Homo sapiens Sodium-driven chloride bicarbonate exchanger (SLC4A10)

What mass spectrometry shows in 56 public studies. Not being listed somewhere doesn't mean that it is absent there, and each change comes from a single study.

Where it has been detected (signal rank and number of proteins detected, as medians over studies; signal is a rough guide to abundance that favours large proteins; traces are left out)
* medulla oblongata [#530 of 2900 (1 study)]
* prefrontal cortex [#710 of 5000 (2 studies, 580 to 840)]
* premotor cortex [#640 of 3700 (1 study)]
* perirhinal cortex [#810 of 4900 (1 study)]
* hippocampal graft (Homo sapiens with Mus musculus) [#1000 of 7600 (1 study)]
* entorhinal cortex [#900 of 4800 (1 study)]
* white matter [#1100 of 6900 (1 study)]
* CA1 region of hippocampus [#1100 of 5300 (1 study)]
* cerebral cortex [#1200 of 5500 (5 studies, 570 to 2000)]
* temporal cortex [#1200 of 4800 (2 studies, 1100 to 1300)]
* frontal cortex [#1300 of 3700 (4 studies, 600 to 2000)]
* hippocampus [#1400 of 4100 (4 studies, 1200 to 2200)]
* heart left ventricle [#1400 of 2500 (1 study)]
* meninges [#1400 of 2400 (1 study)]
* dentate gyrus [#1900 of 4900 (1 study)]
* dorsolateral prefrontal cortex [#1500 of 2800 (1 study)]
* cerebellum [#1800 of 3700 (5 studies, 1400 to 2200)]
* retina [#2000 of 4100 (2 studies, 1400 to 2700)]
* OV231 cells [#2700 of 7200 (1 study)]
* OVCAR-3 cells [#2800 of 7300 (1 study)]
* brain [#2400 of 4700 (3 studies, 850 to 2700)]
* middle temporal gyrus [#2100 of 3200 (1 study)]
* sensorimotor cortex [#2000 of 3200 (1 study)]
* iPSC-derived cortical neurons [#2700 of 4600 (1 study)]
* pheochromocytoma cells [#2500 of 3600 (1 study)]
* pancreatic islets [#3700 of 6900 (1 study)]
* cortical organoids [#3500 of 6100 (1 study)]
* trophectoderm-like cells [#4400 of 8600 (1 study)]
* induced neurons [#4400 of 6800 (2 studies, 3900 to 5000)]
* PEO1 cells [#4300 of 6300 (1 study)]
* OV81.2 cells [#4800 of 7200 (1 study)]
* LPS141 cells [#5200 of 8200 (1 study)]
* induced pluripotent stem cells [#5100 of 7800 (1 study)]

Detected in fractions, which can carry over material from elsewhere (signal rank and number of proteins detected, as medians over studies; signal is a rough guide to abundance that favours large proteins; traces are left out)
* cerebral cortex, synaptoneurosomes [#390 of 5400 (1 study)]
* plasma cells, cell surface [#700 of 3500 (1 study)]
* retinal pigment epithelium, mitochondria-enriched fraction [#830 of 4100 (1 study)]
* angular gyrus, sarkosyl-insoluble fraction [#1500 of 7500 (1 study)]
* glioblastoma cells, mitochondria-associated membranes [#1700 of 7500 (1 study)]

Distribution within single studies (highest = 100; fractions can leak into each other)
* LPS141 cells 100, NCI-H1975 cells 94, Jurkat cells 66, SK-MEL-147 cells 43, down to MCF7 cells 24

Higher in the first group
* cortical organoids (IDMA medium) vs undifferentiated iPSCs — 10-week cortical organoids differentiated from human induced pluripotent stem cells vs human induced pluripotent stem cells (UCLiOO017-A-1 line) — quantified only in IDMA organoid (n=3)
* cortical organoids (BrainPhys medium) vs undifferentiated iPSCs — 10-week cortical organoids differentiated from human induced pluripotent stem cells vs human induced pluripotent stem cells (UCLiOO017-A-1 line) — quantified only in BrainPhys organoid (n=3)
* WEHI-092 (6 h) vs DMSO — human DLD-1 colorectal adenocarcinoma cells — 2.2× (n=5)
* TGF-β1 vs untreated — human LX-2 hepatic stellate cell line lysates — 3.1× (n=6)
* re-adherent cells vs spheroids — human epithelial ovarian cancer cells — 1.6× (n=3)

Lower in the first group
* ITM2B knockdown vs control — migrasomes purified from human 786-O renal carcinoma cells — 1.6× (n=3)
* development group (neonates and infants) vs children and adults — brain microvessels isolated from post-mortem human cortex — 4.6× (n=10)
* cerebral amyloid angiopathy vs non-demented controls (Braak 0-3) — frontal cortex tissue homogenates from human donors — 1.7× (n=5)
* HSV-1 (MOI 1, 5 days) vs mock infection — human iPSC-derived (KOLF2.1J) neurons differentiated for 21 days — 1.8× (n=3)
* long-term estrogen-deprived (LTED) vs parental, both serum-starved and unstimulated — human MCF7 breast cancer cells — quantified only in parental 0 min (n=3)
* semantic dementia vs non-demented controls — laser-microdissected grey matter of temporal cortex from human post-mortem brain — 1.7× (n=22)
* early-onset Alzheimer's disease vs age-matched cognitively unimpaired younger controls — post-mortem middle temporal lobe grey matter from human donors — 1.6× (n=11)
* 1 nM R1881 for 28 h vs DMSO — human VCaP prostate cancer cells after 2 days in hormone-deprived medium — 1.6× (n=3)

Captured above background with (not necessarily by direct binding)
* LYN-miniTurbo pull-down vs GFP-miniTurbo, both DMSO — streptavidin pull-downs of miniTurbo proximity labelling in human Flp-In T-REx 293 cells — 10× (n=3)

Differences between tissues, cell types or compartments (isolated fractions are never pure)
* isolated cerebral vessels vs bulk cortical tissue — cortical brain tissue of healthy adult humans — 4.6× lower (n=4)
* islets vs exocrine tissue, non-pregnant — Homo sapiens — 12× higher (n=6)
* white matter vs cortex in control brain — laser-microdissected formalin-fixed post-mortem human brain tissue — quantified only in control cortex (n=3)

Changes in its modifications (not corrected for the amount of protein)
* S238 phosphorylation (Q6U841): 10% serum (10 min) vs untreated — human cardiac myocytes (HCM) in culture — 1.5× lower (n=4)
* S280 phosphorylation (Q6U841): DYRK1B-SFB overexpression (doxycycline, 36 h) vs DYRK1B control line — human RPE1 epithelial cells — 3.4× higher (n=2)
* S89 phosphorylation (Q6U841): 4 days vs 0 min of differentiation — human pluripotent stem cells differentiating into cerebral organoids — 2.9× higher (n=4)
* S89 phosphorylation (Q6U841): 8 days vs 0 min of differentiation — human pluripotent stem cells differentiating into cerebral organoids — 1.6× higher (n=4)